Title: Homo sapiens Endoplasmic reticulum transmembrane helix translocase (ATP13A1) (entries 1 to 293 of 881)

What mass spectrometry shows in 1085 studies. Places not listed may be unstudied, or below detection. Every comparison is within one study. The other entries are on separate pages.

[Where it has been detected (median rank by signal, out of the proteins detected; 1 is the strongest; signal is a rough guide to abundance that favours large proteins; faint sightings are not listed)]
- head and neck squamous cell carcinoma tumor  no. 130 of 9200 (1 study)
- D283 Med cells  no. 280 of 9600 (1 study)
- JJN-3 cells  no. 320 of 8400 (1 study)
- NCI-H929 cells  no. 380 of 8500 (1 study)
- NUGC-4 cells  no. 210 of 2300 (1 study)
- MRC-5 cells  no. 340 of 5900 (1 study)
- MRC-5 cells (Homo sapiens with Simian adenovirus Y25 with Severe acute respiratory syndrome coronavirus 2)  no. 350 of 5900 (1 study)
- MFM223 and MDA-MB-231 cells  no. 470 of 6900 (1 study)
- brain organoids (Homo sapiens with Oropouche virus)  no. 460 of 5200 (1 study)
- pancreatic cancer cells  no. 510 of 6300 (3 studies, 290 to 1500)
- pleura  no. 480 of 5500 (1 study)
- proximal tubular epithelial cells  no. 520 of 6400 (1 study)
- fibroblasts (Homo sapiens with Human betaherpesvirus 5)  no. 540 of 6900 (1 study)
- Huh7 cells (Homo sapiens with MERS coronavirus)  no. 550 of 6900 (1 study)
- retinal pigment epithelium  no. 570 of 7100 (1 study)
- differentiated neural progenitor cells  no. 530 of 5900 (1 study)
- TEX cells  no. 560 of 6800 (1 study)
- GSC456 glioblastoma stem cells  no. 580 of 7000 (1 study)
- valve interstitial cells  no. 640 of 7600 (1 study)
- Huh7 cells (Homo sapiens with SARS coronavirus)  no. 590 of 6500 (1 study)
- enteroids  no. 580 of 6300 (1 study)
- MCF7 and T47D cells  no. 630 of 7400 (1 study)
- Hs 578T cells  no. 560 of 5800 (1 study)
- N/TERT-1 keratinocytes  no. 620 of 6900 (1 study)
- bone marrow plasma cells  no. 520 of 4900 (2 studies, 310 to 740)
- LGG275 astrocytoma cells  no. 550 of 5300 (1 study)
- ovarian clear cell carcinoma cells  no. 610 of 6100 (1 study)
- MKN45 cells  no. 400 of 2400 (1 study)
- 1321N1 cells  no. 860 of 11000 (1 study)
- LS1034 cells  no. 740 of 7900 (1 study)
- kidney tubular epithelial cells  no. 810 of 9200 (1 study)
- cervical squamous cell carcinoma cells  no. 680 of 6300 (1 study)
- 1BR3-hTERT cells  no. 740 of 7400 (1 study)
- iPSC-derived neural cells  no. 810 of 8300 (1 study)
- cultured breast cell line  no. 750 of 6900 (1 study)
- pancreatic stellate cells  no. 600 of 4200 (1 study)
- mesangial cells  no. 790 of 6800 (1 study)
- MEL202 R625G-DEG cells  no. 860 of 7900 (1 study)
- nasal mucosa  no. 620 of 4000 (1 study)
- patient-derived glioblastoma cells  no. 640 of 4100 (1 study)
- SK-N-SH cells (Homo sapiens with Severe acute respiratory syndrome coronavirus 2)  no. 680 of 4600 (1 study)
- OV231 cells  no. 850 of 7200 (1 study)
- LS180 cells  no. 1000 of 11000 (1 study)
- BJ fibroblasts  no. 500 of 2500 (1 study)
- HCCLM3 cells  no. 780 of 5800 (1 study)
- THP-1 macrophages (Homo sapiens with Vaccinia virus)  no. 870 of 7200 (1 study)
- EOL-1 cells  no. 800 of 5900 (1 study)
- Hep3B2.1-7 cells  no. 850 of 6600 (1 study)
- hepatic stellate cells  no. 850 of 6400 (1 study)
- HFFF-TERT fibroblasts (Homo sapiens with Human betaherpesvirus 5)  no. 890 of 7000 (2 studies, 620 to 1200)
- OCI-Ly1 cells  no. 950 of 7900 (1 study)
- pericytes  no. 860 of 6500 (1 study)
- A-498 cells  no. 930 of 7400 (1 study)
- HFE145 cells  no. 540 of 2400 (1 study)
- PEO1 cells  no. 890 of 6300 (1 study)
- organotypic epidermis  no. 920 of 6700 (1 study)
- OCI-AML5 cells  no. 870 of 5900 (1 study)
- prostate tumor orthograft (Homo sapiens with Mus musculus)  no. 630 of 3000 (1 study)
- cultured cancer cells  no. 1100 of 8300 (1 study)
- KMS-34 cells  no. 810 of 4700 (1 study)
- acute myeloid leukemia cells  no. 790 of 4300 (1 study)
- A549 cells (Homo sapiens with Simian adenovirus Y25 with Severe acute respiratory syndrome coronavirus 2)  no. 970 of 6400 (1 study)
- fibroblasts (Homo sapiens with Murine respirovirus)  no. 1100 of 7300 (1 study)
- HFF-1 cells (Homo sapiens with Human betaherpesvirus 5)  no. 880 of 5100 (1 study)
- myospheres  no. 620 of 2500 (1 study)
- MM6 cells  no. 970 of 5900 (1 study)
- synovial membrane  no. 1100 of 7000 (1 study)
- pancreatic neuroendocrine neoplasm  no. 1100 of 7000 (1 study)
- Mono-Mac-6 cells  no. 990 of 6000 (1 study)
- 293T cells  no. 1100 of 7600 (1 study)
- astrocytes (Homo sapiens with Human immunodeficiency virus 1 with Severe acute respiratory syndrome coronavirus 2)  no. 960 of 5600 (1 study)
- NCI-H1568 cells  no. 1100 of 7200 (1 study)
- iPSC-derived cortical neurons  no. 970 of 5500 (2 studies, 870 to 1100)
- astrocytes (Homo sapiens with Severe acute respiratory syndrome coronavirus 2)  no. 990 of 5600 (1 study)
- UPMM2 cells  no. 730 of 3000 (1 study)
- Tig120 fibroblasts  no. 780 of 3500 (1 study)
- ML-2 cells  no. 1000 of 5800 (1 study)
- iPSC-derived neuronal cells  no. 1200 of 7600 (1 study)
- SK-MEL-28 cells  no. 1100 of 7000 (2 studies, 1000 to 1200)
- ovarian carcinoma  no. 890 of 4400 (1 study)
- glioblastoma cells  no. 1100 of 6800 (4 studies, 660 to 1900)
- MCF7-TR cells  no. 750 of 3100 (1 study)
- 293T cells (Homo sapiens with Severe acute respiratory syndrome coronavirus 2)  no. 1200 of 7600 (1 study)
- placenta barrier model  no. 1100 of 7000 (1 study)
- WaGa cells (Homo sapiens with Merkel cell polyomavirus)  no. 880 of 4200 (1 study)
- MDA-MB-468 cells  no. 1100 of 6200 (4 studies, 630 to 1200)
- SaOS-2 cells  no. 1200 of 7000 (1 study)
- bladder cancer cell lines  no. 960 of 4900 (1 study)
- NB1 cells  no. 1300 of 8300 (2 studies, 310 to 2200)
- renal proximal tubular epithelial cells  no. 1200 of 7500 (1 study)
- CHLA-266 cells  no. 720 of 2700 (1 study)
- renal proximal tubular epithelial cells (Homo sapiens with BK polyomavirus)  no. 1200 of 7500 (1 study)
- urothelial cells (Homo sapiens with BK polyomavirus)  no. 1200 of 7500 (1 study)
- hESC-derived organoids  no. 1200 of 7200 (1 study)
- urothelial cells  no. 1200 of 7500 (1 study)
- peripheral blood leukocytes  no. 890 of 4100 (1 study)
- Huh7 cells  no. 1200 of 7300 (10 studies, middle half 930 to 2400)
- PeTa cells  no. 840 of 3700 (1 study)
- MDA-MB-231-LM2 cells  no. 1100 of 5600 (1 study)
- UPMD2 cells  no. 800 of 3200 (1 study)
- lentoid bodies  no. 1300 of 8700 (1 study)
- KG-1a cells  no. 1100 of 6000 (1 study)
- A549-hACE2 cells  no. 1200 of 6700 (1 study)
- colorectal cancer organoids  no. 1100 of 6300 (2 studies, 650 to 1600)
- iPSC-derived astrocytes (Homo sapiens with JC polyomavirus)  no. 1300 of 7600 (1 study)
- iPSC-derived retinal pigment epithelium  no. 1300 of 7600 (1 study)
- exocrine pancreas parenchyma  no. 720 of 2500 (1 study)
- RH36 cells  no. 950 of 4300 (1 study)
- cholangiocytes  no. 1300 of 7500 (1 study)
- RPMI-8226 cells  no. 1200 of 6200 (2 studies, 460 to 1800)
- A549-hACE2 cells (Homo sapiens with Severe acute respiratory syndrome coronavirus 2)  no. 1200 of 6700 (1 study)
- KBM-7 cells  no. 1300 of 7500 (1 study)
- MM.1S cells  no. 1100 of 5600 (8 studies, middle half 800 to 1800)
- pericytes (Homo sapiens with Human immunodeficiency virus 1 with Severe acute respiratory syndrome coronavirus 2)  no. 1200 of 6500 (1 study)
- macrophages  no. 890 of 3600 (2 studies, 880 to 900)
- pericytes (Homo sapiens with Severe acute respiratory syndrome coronavirus 2)  no. 1200 of 6500 (1 study)
- cancer-associated fibroblasts  no. 1200 of 6700 (2 studies, 760 to 1700)
- astrocytes  no. 1000 of 4800 (2 studies, 940 to 1100)
- SW1463 cells  no. 1400 of 8600 (1 study)
- Ishikawa cells  no. 1100 of 5400 (2 studies, 120 to 2100)
- HFFF-TERT fibroblasts (Homo sapiens with Vaccinia virus)  no. 1300 of 6900 (2 studies, 1000 to 1500)
- placental villi (Homo sapiens with Zika virus)  no. 870 of 3200 (1 study)
- iPSC-derived macrophages  no. 1000 of 4500 (4 studies, 880 to 1500)
- HFFF-TERT fibroblasts  no. 1300 of 6900 (2 studies, 1000 to 1600)
- A673 cells  no. 1200 of 5900 (2 studies, 880 to 1500)
- prostate cancer organoids  no. 1300 of 7100 (1 study)
- UPMM3 cells  no. 890 of 3200 (1 study)
- prefrontal cortex  no. 1500 of 8500 (1 study)
- craniopharyngioma  no. 940 of 3600 (1 study)
- AML blasts  no. 1200 of 5800 (2 studies, 980 to 1400)
- A549 cells (Homo sapiens with Human adenovirus C serotype 5)  no. 1200 of 5600 (1 study)
- HPAC cells  no. 1200 of 6100 (1 study)
- Calu-3 cells (Homo sapiens with Severe acute respiratory syndrome coronavirus 2)  no. 1400 of 7400 (3 studies, 1100 to 2500)
- TIG-3 cells  no. 1300 of 6700 (1 study)
- diffuse intrinsic pontine glioma cells  no. 930 of 3300 (1 study)
- hTERT RPE-1 cells  no. 1400 of 7100 (3 studies, 1300 to 3700)
- HFFF2 cells  no. 1300 of 6700 (1 study)
- NALM-6 cells  no. 1500 of 8100 (1 study)
- SCC13 cells  no. 1100 of 4400 (1 study)
- Ewing sarcoma xenograft tumors (Homo sapiens with Mus musculus)  no. 1200 of 5600 (1 study)
- LNCaP AI cells  no. 1400 of 6700 (1 study)
- PL-21 cells  no. 1300 of 5700 (1 study)
- peripheral blood leukemia cells  no. 1200 of 5600 (3 studies, 1200 to 1300)
- peripheral blood AML blasts  no. 1200 of 5500 (1 study)
- monocyte-derived mature dendritic cells (Homo sapiens with Human alphaherpesvirus 2)  no. 1000 of 3900 (1 study)
- NB4 cells  no. 1200 of 4900 (2 studies, 1100 to 1300)
- MV4-11 cells  no. 1300 of 6300 (6 studies, 830 to 1900)
- SD-1 cells  no. 1300 of 5700 (1 study)
- HSMM-C3 cells  no. 1100 of 4100 (1 study)
- HL-60 cells  no. 1300 of 5500 (4 studies, 1100 to 2000)
- SNU-423 cells  no. 1400 of 6600 (1 study)
- induced hepatocytes  no. 1300 of 5900 (1 study)
- Panc 10.05 cells  no. 1300 of 5500 (1 study)
- liver sinusoidal endothelial cells  no. 1400 of 6800 (1 study)
- K029A cells  no. 1400 of 6600 (1 study)
- THP-1 macrophages  no. 1200 of 4800 (8 studies, middle half 1100 to 1300)
- SUM159PT cells  no. 1300 of 5600 (5 studies, 650 to 3400)
- medulloblastoma  no. 1500 of 7700 (2 studies, 1400 to 1600)
- iPSC-derived endothelial cells  no. 1400 of 6700 (1 study)
- MKL-1 cells (Homo sapiens with Merkel cell polyomavirus)  no. 1100 of 3900 (1 study)
- monocyte-derived macrophages  no. 1200 of 4300 (9 studies, middle half 960 to 1400)
- U1 cells (Homo sapiens with Human immunodeficiency virus 1)  no. 1400 of 6400 (1 study)
- intestinal organoid monolayers (Homo sapiens with microbial community)  no. 1400 of 6300 (1 study)
- CHP-212 cells  no. 770 of 1900 (1 study)
- pancreas  no. 1100 of 3600 (6 studies, 440 to 2300)
- skin tumor  no. 1400 of 6500 (1 study)
- THP-1 cells (Homo sapiens with Mycobacterium marinum)  no. 990 of 3100 (1 study)
- kidney tubulointerstitium  no. 1500 of 6800 (1 study)
- kidney tubules  no. 1300 of 5000 (1 study)
- medulloblastoma tumor  no. 1600 of 8300 (1 study)
- U-87 MG cells  no. 1300 of 5200 (4 studies, 180 to 1800)
- PANC-1 cells  no. 1600 of 7800 (3 studies, 920 to 4200)
- WI-38 cells  no. 910 of 2500 (1 study)
- embryoid bodies  no. 1500 of 7200 (1 study)
- mature monocyte-derived dendritic cells (Homo sapiens with human herpesvirus 2)  no. 1100 of 3800 (1 study)
- U251 cells  no. 1300 of 5400 (3 studies, 1300 to 1900)
- BE(2)-C cells  no. 1600 of 7400 (1 study)
- SKOV3-IP1 cells  no. 1400 of 6300 (1 study)
- RC-K8 cells  no. 1600 of 7800 (1 study)
- CD4+ T cells  no. 1600 of 7700 (2 studies, 1000 to 2200)
- monocyte-derived mature dendritic cells  no. 1100 of 3900 (1 study)
- SK-N-BE(2) cells (Homo sapiens with Human alphaherpesvirus 3)  no. 1400 of 5600 (1 study)
- gingival fibroblasts (Homo sapiens with Human alphaherpesvirus 1)  no. 1300 of 5200 (1 study)
- placental villi  no. 1100 of 3200 (1 study)
- PC-3 cells  no. 1400 of 5800 (10 studies, middle half 1200 to 2100)
- exocrine pancreas  no. 1400 of 5800 (2 studies, 1100 to 1700)
- SH-SY5Y cells  no. 1600 of 7100 (15 studies, middle half 960 to 1900)
- WM239A cells  no. 1600 of 7200 (1 study)
- ovarian tumor  no. 1600 of 7300 (3 studies, 1600 to 2900)
- synovial fibroblasts  no. 1400 of 6000 (1 study)
- tumor  no. 1500 of 6200 (1 study)
- fibroblasts  no. 1400 of 5700 (6 studies, 580 to 2300)
- ReN-derived astrocytes  no. 900 of 2300 (1 study)
- BT-474 cells  no. 1700 of 7700 (2 studies, 890 to 2400)
- bile duct  no. 1300 of 4600 (1 study)
- differentiated neurons  no. 1100 of 3200 (1 study)
- peripheral blood mononuclear cells  no. 1500 of 6100 (4 studies, 800 to 2700)
- mesenchymal stem cells  no. 1300 of 4800 (4 studies, 960 to 1600)
- OCI-AML2 cells  no. 1400 of 5200 (2 studies, 1300 to 1400)
- H4 cells  no. 1400 of 5100 (1 study)
- DKFZ-BT40 cells  no. 1400 of 5600 (1 study)
- SET-2 cells  no. 1500 of 5900 (1 study)
- A549 cells (Homo sapiens with Influenza B virus)  no. 1400 of 5300 (1 study)
- OCI-AML3 cells  no. 1300 of 4300 (3 studies, 970 to 2200)
- ME-1 cells  no. 1500 of 5800 (1 study)
- CD4+CCR6+ T cells  no. 1400 of 5000 (1 study)
- Capan-2 cells  no. 1400 of 4900 (1 study)
- liver spheroids  no. 1500 of 5900 (1 study)
- cancer cell lines  no. 1600 of 6900 (2 studies, 1200 to 2000)
- pancreatic tumor epithelium  no. 1100 of 3200 (1 study)
- HBLAK cells  no. 970 of 2400 (1 study)
- induced pluripotent stem cells  no. 1700 of 7500 (16 studies, middle half 1400 to 2000)
- bone marrow mesenchymal stromal cells  no. 1400 of 4800 (2 studies, 1200 to 1500)
- MIA PaCa-2 cells  no. 1500 of 6100 (8 studies, middle half 920 to 2000)
- KM12 cells  no. 1500 of 5500 (2 studies, 940 to 2000)
- monocyte-derived mature dendritic cells (Homo sapiens with Human alphaherpesvirus 1)  no. 1200 of 3900 (1 study)
- KM12L4a cells  no. 1500 of 5600 (1 study)
- LNCaP cells  no. 1500 of 6000 (7 studies, 420 to 1900)
- 22Rv1 cells  no. 1400 of 5100 (8 studies, middle half 1200 to 1600)
- 92-1 cells  no. 1100 of 2900 (1 study)
- pancreatic tumor  no. 1700 of 7600 (3 studies, 1100 to 2300)
- hepatocyte-like cells  no. 1100 of 3300 (1 study)
- mature monocyte-derived dendritic cells (Homo sapiens with human herpesvirus 1)  no. 1200 of 3800 (1 study)
- osteoblasts  no. 1700 of 7100 (1 study)
- SF188 cells  no. 1100 of 2800 (1 study)
- A549 cells (Homo sapiens with Influenza A virus)  no. 1700 of 7100 (4 studies, 1500 to 2700)
- adrenal medulla  no. 1000 of 2400 (1 study)
- bronchoalveolar lavage fluid  no. 1400 of 4600 (1 study)
- A375 cells  no. 1600 of 6000 (13 studies, middle half 1100 to 2200)
- SK-BR-3 cells  no. 1400 of 4400 (2 studies, 590 to 2100)
- HD-MB03 cells  no. 1300 of 4300 (2 studies, 1200 to 1500)
- OPM-2 cells  no. 1800 of 8100 (1 study)
- microglia  no. 1800 of 7200 (1 study)
- NCI-H660 cells  no. 2000 of 9500 (1 study)
- embryonic stem cells  no. 1700 of 7100 (6 studies, 890 to 2800)
- CD34+ hematopoietic stem/progenitor cells  no. 1700 of 7000 (1 study)
- bronchial epithelial cells  no. 1400 of 4600 (2 studies, 970 to 1800)
- HPNE cells  no. 1500 of 4900 (1 study)
- intervertebral disc (Homo sapiens with Mycobacterium tuberculosis)  no. 780 of 1400 (1 study)
- HFFF-TERT fibroblasts (Homo sapiens with human cytomegalovirus)  no. 1600 of 5800 (1 study)
- dermal fibroblasts  no. 1600 of 5700 (9 studies, middle half 1300 to 1800)
- Caco-2 cells (Homo sapiens with Severe acute respiratory syndrome coronavirus 2)  no. 1500 of 5100 (4 studies, 1200 to 1900)
- THP-1 cells  no. 1400 of 4400 (19 studies, middle half 1100 to 1600)
- colon mucosa  no. 1400 of 4200 (3 studies, 1100 to 2100)
- iPSC-derived astrocytes  no. 1700 of 6800 (4 studies, 440 to 2000)
- Calu-3 cells  no. 1800 of 7400 (2 studies, 1200 to 2500)
- RPE1 cells  no. 1400 of 4600 (3 studies, 920 to 1900)
- Kasumi-1 cells  no. 1500 of 5200 (2 studies, 1400 to 1700)
- OVSAHO cells  no. 1500 of 5000 (1 study)
- honeycomb cyst airway  no. 1300 of 3500 (1 study)
- kidney cortex  no. 1700 of 6200 (1 study)
- MOLM-13 cells  no. 1600 of 5800 (3 studies, 920 to 1700)
- gastric cancer cell lines  no. 1800 of 7500 (1 study)
- monocytes (Homo sapiens with Zika virus)  no. 1200 of 2800 (1 study)
- RD cells  no. 1900 of 7700 (2 studies, 1300 to 2500)
- HT-1080 cells  no. 1800 of 6600 (4 studies, 1100 to 3400)
- Huh7 cells (Homo sapiens with Severe acute respiratory syndrome coronavirus 2)  no. 1700 of 5900 (2 studies, 620 to 2700)
- KM12SM cells  no. 1800 of 6700 (1 study)
- KM12C cells  no. 1800 of 6800 (1 study)
- BT-20 cells  no. 1700 of 6000 (2 studies, 1200 to 2200)
- SK-N-SH cells (Homo sapiens with Japanese encephalitis virus)  no. 1200 of 3200 (1 study)
- HAP1 cells  no. 1800 of 7100 (10 studies, middle half 1400 to 2600)
- granulosa cells  no. 1400 of 4000 (4 studies, 470 to 1700)
- KG-1 cells  no. 1700 of 6000 (1 study)
- NCH82 cells  no. 1100 of 2600 (1 study)
- bone marrow mesenchymal stem cells  no. 1600 of 5500 (2 studies, 1600 to 1700)
- SK-N-SH cells  no. 1300 of 3300 (1 study)
- aortic smooth muscle cells  no. 1600 of 5300 (1 study)
- PSN1 cells  no. 2100 of 8900 (1 study)
- U937 cells  no. 1700 of 5800 (5 studies, 1400 to 3000)
- SIG-M5 cells  no. 1700 of 5800 (1 study)
- meibomian gland carcinoma cells  no. 1400 of 3800 (1 study)
- SK-N-BE(2) cells  no. 1800 of 6600 (2 studies, 1200 to 2400)
- SK-OV-3 cells  no. 1600 of 4800 (3 studies, 1300 to 1900)
- ARPE-19 cells  no. 1800 of 6600 (2 studies, 860 to 2800)
- hepatic progenitor cells  no. 1300 of 3400 (1 study)
- intestinal epithelial cell monolayers  no. 1700 of 5500 (1 study)
- mature monocyte-derived dendritic cells  no. 1400 of 3800 (1 study)
- SNU-C5 cells (Homo sapiens with Escherichia coli)  no. 2200 of 9100 (1 study)
- iPSC-derived microglia  no. 1800 of 6500 (3 studies, 560 to 2300)
- midbrain organoids  no. 1800 of 6300 (1 study)
- fibroblasts (Homo sapiens with human cytomegalovirus)  no. 1900 of 6600 (1 study)
- Merkel cell carcinoma xenograft tumor (Homo sapiens with Mus musculus)  no. 2400 of 11000 (1 study)
- iPSC-derived cardiac cells  no. 1900 of 6800 (1 study)
- BT-549 cells  no. 2000 of 7200 (2 studies, 1100 to 2800)
- SK-N-SH cells (Homo sapiens with West Nile virus)  no. 1300 of 3200 (1 study)
- OE33 cells  no. 1700 of 5500 (1 study)
- testis  no. 1800 of 5700 (1 study)
- urothelial tumoroids  no. 1400 of 3800 (1 study)
- cortical organoids  no. 1600 of 4900 (4 studies, 1400 to 2200)
- limbal epithelial stem cells  no. 1500 of 4100 (1 study)
- HUVEC  no. 1900 of 6300 (6 studies, 1000 to 2800)
- AsPC-1 cells  no. 1700 of 5300 (2 studies, 1200 to 2200)